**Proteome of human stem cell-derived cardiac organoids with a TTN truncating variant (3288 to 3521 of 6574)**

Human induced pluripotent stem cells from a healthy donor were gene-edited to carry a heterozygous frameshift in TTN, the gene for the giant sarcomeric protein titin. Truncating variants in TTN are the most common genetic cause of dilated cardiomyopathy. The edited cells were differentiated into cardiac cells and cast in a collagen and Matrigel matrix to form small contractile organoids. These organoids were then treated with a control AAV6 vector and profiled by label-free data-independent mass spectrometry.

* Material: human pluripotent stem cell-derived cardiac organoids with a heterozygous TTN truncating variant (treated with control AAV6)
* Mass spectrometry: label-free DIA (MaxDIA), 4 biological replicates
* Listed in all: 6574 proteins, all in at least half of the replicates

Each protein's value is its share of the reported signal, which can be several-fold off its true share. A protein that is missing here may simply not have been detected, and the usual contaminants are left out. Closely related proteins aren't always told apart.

| Rank | Gene name | Protein name | Abundance (ppm) |
| --- | --- | --- | --- |
| 3288 | GABARAP/GABARAPL1 | Gamma-aminobutyric acid receptor-associated protein | 17 |
| 3289 | CAPG | Macrophage-capping protein | 17 |
| 3290 | TMX1 | Thioredoxin-related transmembrane protein 1 | 17 |
| 3291 | FBXW8 | F-box/WD repeat-containing protein 8 | 17 |
| 3292 | ZC3H15 | Zinc finger CCCH domain-containing protein 15 | 17 |
| 3293 | KPNA1 | Importin subunit alpha-5 | 17 |
| 3294 | AKAP8L | A-kinase anchor protein 8-like | 17 |
| 3295 | JAM3 | Junctional adhesion molecule C | 17 |
| 3296 | SRR | Serine racemase | 17 |
| 3297 | MVK | Mevalonate kinase | 17 |
| 3298 | ZMYM4 | Zinc finger MYM-type protein 4 | 17 |
| 3299 | PTTG1IP | Pituitary tumor-transforming gene 1 protein-interacting protein | 17 |
| 3300 | DPY19L1 | Protein C-mannosyl-transferase DPY19L1 | 17 |
| 3301 | MDK | Midkine | 17 |
| 3302 | ADAMTS15 | A disintegrin and metalloproteinase with thrombospondin motifs 15 | 17 |
| 3303 | PIP4K2B | Phosphatidylinositol 5-phosphate 4-kinase type-2 beta | 17 |
| 3304 | ZZEF1 | Zinc finger ZZ-type and EF-hand domain-containing protein 1 | 17 |
| 3305 | MRPL30 | Large ribosomal subunit protein uL30m | 17 |
| 3306 | NARS2 | Asparaginyl-tRNA synthetase | 17 |
| 3307 | RAD23A | UV excision repair protein RAD23 homolog A | 17 |
| 3308 | ZFP36L1 | mRNA decay activator protein ZFP36L1 | 17 |
| 3309 | KHDRBS3 | KH domain-containing, RNA-binding, signal transduction-associated protein 3 | 17 |
| 3310 | SMYD5 | Protein-lysine N-trimethyltransferase SMYD5 | 17 |
| 3311 | GMPPA | Mannose-1-phosphate guanylyltransferase regulatory subunit alpha | 17 |
| 3312 | ALG1 | Chitobiosyldiphosphodolichol beta-mannosyltransferase | 17 |
| 3313 | FREM1 | FRAS1-related extracellular matrix protein 1 | 17 |
| 3314 | NUDT2 | Bis(5'-nucleosyl)-tetraphosphatase [asymmetrical] | 17 |
| 3315 | ELOA | Elongin-A | 17 |
| 3316 | POFUT2 | GDP-fucose protein O-fucosyltransferase 2 | 17 |
| 3317 | PC | Pyruvate carboxylase, mitochondrial | 17 |
| 3318 | MRC2 | C-type mannose receptor 2 | 17 |
| 3319 | CWF19L1 | CWF19-like protein 1 | 17 |
| 3320 | SLIT3 | Slit homolog 3 protein | 17 |
| 3321 | ALDH1L2 | Mitochondrial 10-formyltetrahydrofolate dehydrogenase | 17 |
| 3322 | EPHB3 | Ephrin type-B receptor 3 | 17 |
| 3323 | CTIF | CBP80/20-dependent translation initiation factor | 17 |
| 3324 | PKN1 | Serine/threonine-protein kinase N1 | 17 |
| 3325 | RAB3IP | Rab-3A-interacting protein | 17 |
| 3326 | STARD10 | START domain-containing protein 10 | 17 |
| 3327 | ABI2 | Abl interactor 2 | 17 |
| 3328 | GGA1 | ADP-ribosylation factor-binding protein GGA1 | 17 |
| 3329 | PRSS35 | Inactive serine protease 35 | 17 |
| 3330 | TRIM29 | Tripartite motif-containing protein 29 | 17 |
| 3331 | HSD17B8 | (3R)-3-hydroxyacyl-CoA dehydrogenase | 17 |
| 3332 | ARMC1 | Armadillo repeat-containing protein 1 | 17 |
| 3333 | RNF7 | RING-box protein 2 | 17 |
| 3334 | TBL1XR1 | F-box-like/WD repeat-containing protein TBL1XR1 | 17 |
| 3335 | PAK1 | Serine/threonine-protein kinase PAK 1 | 17 |
| 3336 | NAA20 | N-alpha-acetyltransferase 20 | 17 |
| 3337 | TCF25 | Ribosome quality control complex subunit TCF25 | 17 |
| 3338 | TRIO | Triple functional domain protein | 17 |
| 3339 | SORBS1 | Sorbin and SH3 domain-containing protein 1 | 17 |
| 3340 | RBM22 | Pre-mRNA-splicing factor RBM22 | 17 |
| 3341 | ARPP19 | cAMP-regulated phosphoprotein 19 | 17 |
| 3342 | OCIAD2 | OCIA domain-containing protein 2 | 17 |
| 3343 | RRAGC/RRAGD | Ras-related GTP-binding protein C | 17 |
| 3344 | NUFIP2 | FMR1-interacting protein NUFIP2 | 17 |
| 3345 | SMC5 | Structural maintenance of chromosomes protein 5 | 17 |
| 3346 | PBXIP1 | Pre-B-cell leukemia transcription factor-interacting protein 1 | 17 |
| 3347 | TPRKB | EKC/KEOPS complex subunit TPRKB | 17 |
| 3348 | ROR1 | Inactive tyrosine-protein kinase transmembrane receptor ROR1 | 16 |
| 3349 | AKT1 | RAC-alpha serine/threonine-protein kinase | 16 |
| 3350 | RILPL1 | RILP-like protein 1 | 16 |
| 3351 | AGA | N(4)-(beta-N-acetylglucosaminyl)-L-asparaginase | 16 |
| 3352 | BYSL | Bystin | 16 |
| 3353 | SULF1 | Extracellular sulfatase Sulf-1 | 16 |
| 3354 | SCUBE3 | Signal peptide, CUB and EGF-like domain-containing protein 3 | 16 |
| 3355 | TRIM33 | E3 ubiquitin-protein ligase TRIM33 | 16 |
| 3356 | STK38L | Serine/threonine-protein kinase 38-like | 16 |
| 3357 | PIGS | GPI-anchor transamidase component PIGS | 16 |
| 3358 | SPG7 | Mitochondrial inner membrane m-AAA protease component paraplegin | 16 |
| 3359 | AGAP3 | Arf-GAP with GTPase, ANK repeat and PH domain-containing protein 3 | 16 |
| 3360 | LIN7C | Protein lin-7 homolog C | 16 |
| 3361 | GTF3C3 | General transcription factor 3C polypeptide 3 | 16 |
| 3362 | TMA16 | Translation machinery-associated protein 16 | 16 |
| 3363 | KCTD15 | BTB/POZ domain-containing protein KCTD15 | 16 |
| 3364 | RPRD2 | Regulation of nuclear pre-mRNA domain-containing protein 2 | 16 |
| 3365 | VRK1 | Serine/threonine-protein kinase VRK1 | 16 |
| 3366 | EPB41L2 | Band 4.1-like protein 2 | 16 |
| 3367 | APP | Amyloid-beta precursor protein | 16 |
| 3368 | ARFGEF2 | Brefeldin A-inhibited guanine nucleotide-exchange protein 2 | 16 |
| 3369 | PTPN12 | Tyrosine-protein phosphatase non-receptor type 12 | 16 |
| 3370 | CAND2 | Cullin-associated NEDD8-dissociated protein 2 | 16 |
| 3371 | TAB2 | TGF-beta-activated kinase 1 and MAP3K7-binding protein 2 | 16 |
| 3372 | ERICH1 | Glutamate-rich protein 1 | 16 |
| 3373 | CDC73 | Parafibromin | 16 |
| 3374 | NIP7 | 60S ribosome subunit biogenesis protein NIP7 homolog | 16 |
| 3375 | MUCL1 | Mucin-like protein 1 | 16 |
| 3376 | QTRT2 | Queuine tRNA-ribosyltransferase accessory subunit 2 | 16 |
| 3377 | TOMM34 | Mitochondrial import receptor subunit TOM34 | 16 |
| 3378 | ERC1 | ELKS/Rab6-interacting/CAST family member 1 | 16 |
| 3379 | MBD3 | Methyl-CpG-binding domain protein 3 | 16 |
| 3380 | PREB | Guanine nucleotide-exchange factor SEC12 | 16 |
| 3381 | CRTAP | Cartilage-associated protein | 16 |
| 3382 | TBRG4 | FAST kinase domain-containing protein 4 | 16 |
| 3383 | DHCR7 | 7-dehydrocholesterol reductase | 16 |
| 3384 | TIMM29 | Mitochondrial import inner membrane translocase subunit Tim29 | 16 |
| 3385 | UQCC1 | Ubiquinol-cytochrome c reductase complex assembly factor 1 | 16 |
| 3386 | HSPA13 | Heat shock 70 kDa protein 13 | 16 |
| 3387 | AK4 | Adenylate kinase 4, mitochondrial | 16 |
| 3388 | LRP2 | Low-density lipoprotein receptor-related protein 2 | 16 |
| 3389 | TMEM126A | Transmembrane protein 126A | 16 |
| 3390 | PLCL2 | Inactive phospholipase C-like protein 2 | 16 |
| 3391 | WBP11 | WW domain-binding protein 11 | 16 |
| 3392 | TMEM167A | Protein kish-A | 16 |
| 3393 | KIDINS220 | Kinase D-interacting substrate of 220 kDa | 16 |
| 3394 | GNPAT | Dihydroxyacetone phosphate acyltransferase | 16 |
| 3395 | SIRPA/SIRPB1 | Tyrosine-protein phosphatase non-receptor type substrate 1 | 16 |
| 3396 | BRCC3 | Lys-63-specific deubiquitinase BRCC36 | 16 |
| 3397 | STXBP3 | Syntaxin-binding protein 3 | 16 |
| 3398 | MRPL2 | Large ribosomal subunit protein uL2m | 16 |
| 3399 | DPYS | Dihydropyrimidinase | 16 |
| 3400 | MAVS | Mitochondrial antiviral-signaling protein | 16 |
| 3401 | SESTD1 | SEC14 domain and spectrin repeat-containing protein 1 | 16 |
| 3402 | FSTL1 | Follistatin-related protein 1 | 16 |
| 3403 | SLTM | SAFB-like transcription modulator | 16 |
| 3404 | ZNG1A/ZNG1B/ZNG1E/… | Zinc-regulated GTPase metalloprotein activator 1A | 16 |
| 3405 | ELMOD2 | ELMO domain-containing protein 2 | 16 |
| 3406 | MGME1 | Mitochondrial genome maintenance exonuclease 1 | 16 |
| 3407 | NOC2L | Nucleolar complex protein 2 homolog | 16 |
| 3408 | DPM3 | Dolichol-phosphate mannosyltransferase subunit 3 | 16 |
| 3409 | OXR1 | Oxidation resistance protein 1 | 16 |
| 3410 | NKIRAS2 | NF-kappa-B inhibitor-interacting Ras-like protein 2 | 16 |
| 3411 | PCBD2 | Pterin-4-alpha-carbinolamine dehydratase 2 | 16 |
| 3412 | GATAD2B | Transcriptional repressor p66-beta | 16 |
| 3413 | PAF1 | RNA polymerase II-associated factor 1 homolog | 16 |
| 3414 | BCL2L1 | Bcl-2-like protein 1 | 16 |
| 3415 | MRPS31 | Small ribosomal subunit protein mS31 | 16 |
| 3416 | MCEE | Methylmalonyl-CoA epimerase, mitochondrial | 16 |
| 3417 | PIAS4 | E3 SUMO-protein ligase PIAS4 | 16 |
| 3418 | CCDC22 | Coiled-coil domain-containing protein 22 | 16 |
| 3419 | DYNLT3 | Dynein light chain Tctex-type 3 | 16 |
| 3420 | SLC38A2 | Sodium-coupled neutral amino acid symporter 2 | 16 |
| 3421 | TBL3 | Transducin beta-like protein 3 | 16 |
| 3422 | CMC1 | COX assembly mitochondrial protein homolog | 16 |
| 3423 | SETD3 | Actin-histidine N-methyltransferase | 16 |
| 3424 | PRELP | Prolargin | 16 |
| 3425 | MERTK/AXL | Tyrosine-protein kinase Mer | 16 |
| 3426 | FN3KRP | Ketosamine-3-kinase | 16 |
| 3427 | CDC27 | Cell division cycle protein 27 homolog | 16 |
| 3428 | DCP1A | mRNA-decapping enzyme 1A | 16 |
| 3429 | CPT1A | Carnitine O-palmitoyltransferase 1, liver isoform | 16 |
| 3430 | NSMCE3 | Non-structural maintenance of chromosomes element 3 homolog | 16 |
| 3431 | NUP35 | Nucleoporin NUP35 | 16 |
| 3432 | LYRM4 | LYR motif-containing protein 4 | 16 |
| 3433 | SLC12A2 | Solute carrier family 12 member 2 | 16 |
| 3434 | USP16 | Ubiquitin carboxyl-terminal hydrolase 16 | 16 |
| 3435 | CXADR | Coxsackievirus and adenovirus receptor | 16 |
| 3436 | GUSB | Beta-glucuronidase | 16 |
| 3437 | TMED1 | Transmembrane emp24 domain-containing protein 1 | 16 |
| 3438 | SQSTM1 | Sequestosome-1 | 16 |
| 3439 | PCM1 | Pericentriolar material 1 protein | 16 |
| 3440 | P4HA2 | Prolyl 4-hydroxylase subunit alpha-2 | 16 |
| 3441 | MRI1 | Methylthioribose-1-phosphate isomerase | 16 |
| 3442 | ANO6 | Anoctamin-6 | 16 |
| 3443 | GCA | Grancalcin | 16 |
| 3444 | STUB1 | E3 ubiquitin-protein ligase CHIP | 16 |
| 3445 | INPP1 | Inositol polyphosphate 1-phosphatase | 16 |
| 3446 | GRIPAP1 | GRIP1-associated protein 1 | 16 |
| 3447 | NT5C3B | 7-methylguanosine phosphate-specific 5'-nucleotidase | 16 |
| 3448 | NECTIN2 | Nectin-2 | 15 |
| 3449 | UTP4 | U3 small nucleolar RNA-associated protein 4 homolog | 15 |
| 3450 | PNPO | Pyridoxine-5'-phosphate oxidase | 15 |
| 3451 | ESF1 | ESF1 homolog | 15 |
| 3452 | FADS2 | Acyl-CoA 6-desaturase | 15 |
| 3453 | MTDH | Protein LYRIC | 15 |
| 3454 | CD44 | CD44 antigen | 15 |
| 3455 | LPL | Lipoprotein lipase | 15 |
| 3456 | RABGAP1 | Rab GTPase-activating protein 1 | 15 |
| 3457 | GMPR | GMP reductase 1 | 15 |
| 3458 | RMDN3 | Regulator of microtubule dynamics protein 3 | 15 |
| 3459 | ROMO1 | Reactive oxygen species modulator 1 | 15 |
| 3460 | JAGN1 | Protein jagunal homolog 1 | 15 |
| 3461 | UBAP2 | Ubiquitin-associated protein 2 | 15 |
| 3462 | CDK12 | Cyclin-dependent kinase 12 | 15 |
| 3463 | RRP9 | U3 small nucleolar RNA-interacting protein 2 | 15 |
| 3464 | PDIA5 | Protein disulfide-isomerase A5 | 15 |
| 3465 | PLCL1 | Inactive phospholipase C-like protein 1 | 15 |
| 3466 | RAB3GAP2 | Rab3 GTPase-activating protein non-catalytic subunit | 15 |
| 3467 | DYNC1LI2 | Cytoplasmic dynein 1 light intermediate chain 2 | 15 |
| 3468 | YTHDC1 | YTH domain-containing protein 1 | 15 |
| 3469 | ATP13A1 | Endoplasmic reticulum transmembrane helix translocase | 15 |
| 3470 | PBX1 | Pre-B-cell leukemia transcription factor 1 | 15 |
| 3471 | MLLT11 | Protein AF1q | 15 |
| 3472 | ARHGAP17 | Rho GTPase-activating protein 17 | 15 |
| 3473 | DPM1 | Dolichol-phosphate mannosyltransferase subunit 1 | 15 |
| 3474 | IRX4 | Iroquois-class homeodomain protein IRX-4 | 15 |
| 3475 | PRCC | Proline-rich protein PRCC | 15 |
| 3476 | ATP1A2 | Sodium/potassium-transporting ATPase subunit alpha-2 | 15 |
| 3477 | LMF2 | Lipase maturation factor 2 | 15 |
| 3478 | MMP23B | Matrix metalloproteinase-23 | 15 |
| 3479 | ZNF185 | Zinc finger protein 185 | 15 |
| 3480 | PTK7 | Inactive tyrosine-protein kinase 7 | 15 |
| 3481 | TNIP1 | TNFAIP3-interacting protein 1 | 15 |
| 3482 | LTBP3 | Latent-transforming growth factor beta-binding protein 3 | 15 |
| 3483 | PBRM1 | Protein polybromo-1 | 15 |
| 3484 | NR3C1 | Glucocorticoid receptor | 15 |
| 3485 | CUL4A | Cullin-4A | 15 |
| 3486 | PBLD | Phenazine biosynthesis-like domain-containing protein | 15 |
| 3487 | CXCL12 | Stromal cell-derived factor 1 | 15 |
| 3488 | SUFU | Suppressor of fused homolog | 15 |
| 3489 | CDH11 | Cadherin-11 | 15 |
| 3490 | TIMM8A | Mitochondrial import inner membrane translocase subunit Tim8 A | 15 |
| 3491 | TNIK | TRAF2 and NCK-interacting protein kinase | 15 |
| 3492 | RAB23 | Ras-related protein Rab-23 | 15 |
| 3493 | DNAAF5 | Dynein axonemal assembly factor 5 | 15 |
| 3494 | TYMS | Thymidylate synthase | 15 |
| 3495 | TRMT11 | tRNA (guanine(10)-N(2))-methyltransferase TRMT11 | 15 |
| 3496 | RFC5 | Replication factor C subunit 5 | 15 |
| 3497 | SPR | Sepiapterin reductase | 15 |
| 3498 | ACOT8 | Acyl-coenzyme A thioesterase 8 | 15 |
| 3499 | CTDSP1 | Carboxy-terminal domain RNA polymerase II polypeptide A small phosphatase 1 | 15 |
| 3500 | DTNA | Dystrobrevin alpha | 15 |
| 3501 | CCNT1 | Cyclin-T1 | 15 |
| 3502 | AGFG1 | Arf-GAP domain and FG repeat-containing protein 1 | 15 |
| 3503 | EIF2B5 | Translation initiation factor eIF2B subunit epsilon | 15 |
| 3504 | CHID1 | Chitinase domain-containing protein 1 | 15 |
| 3505 | UQCC2 | Ubiquinol-cytochrome c reductase complex assembly factor 2 | 15 |
| 3506 | CHMP1A | Charged multivesicular body protein 1a | 15 |
| 3507 | CAMK1D | Calcium/calmodulin-dependent protein kinase type 1D | 15 |
| 3508 | WARS2 | Tryptophan--tRNA ligase, mitochondrial | 15 |
| 3509 | RRM2B | Ribonucleoside-diphosphate reductase subunit M2 B | 15 |
| 3510 | CCDC127 | Coiled-coil domain-containing protein 127 | 15 |
| 3511 | FGF18 | Fibroblast growth factor 18 | 15 |
| 3512 | NUP37 | Nucleoporin Nup37 | 15 |
| 3513 | GABARAPL2 | Gamma-aminobutyric acid receptor-associated protein-like 2 | 15 |
| 3514 | ST3GAL1 | CMP-N-acetylneuraminate-beta-galactosamide-alpha-2,3-sialyltransferase 1 | 15 |
| 3515 | TCAP | Telethonin | 15 |
| 3516 | AAMP | Angio-associated migratory cell protein | 15 |
| 3517 | UNC13B/UNC13A | Protein unc-13 homolog B | 15 |
| 3518 | FUCA1 | Tissue alpha-L-fucosidase | 15 |
| 3519 | TRIP11 | Thyroid receptor-interacting protein 11 | 15 |
| 3520 | GTF2E1 | General transcription factor IIE subunit 1 | 15 |
| 3521 | LARP7 | La-related protein 7 | 15 |